RHTO_03298, Acetolactate synthase in Rhodotorula toruloides [M7XNS5]

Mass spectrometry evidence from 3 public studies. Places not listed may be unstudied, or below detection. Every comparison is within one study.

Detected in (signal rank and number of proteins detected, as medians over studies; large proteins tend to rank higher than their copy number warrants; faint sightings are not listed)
  cultured cells; no. 360 of 2800 (3 studies, 220 to 580)

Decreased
  xylose vs glucose as sole carbon source [Rhodotorula toruloides CBS 14 cells grown in batch bioreactor cultures under nitrogen limitation]: 1.9× (n=3)
  120 h stationary phase vs 48 h exponential phase [Rhodotorula toruloides cells grown on xylose in batch bioreactors]: 1.8× (n=3)
  168 h late stationary phase vs 48 h exponential phase [Rhodotorula toruloides cells grown on xylose in batch bioreactors]: 1.7× (n=3)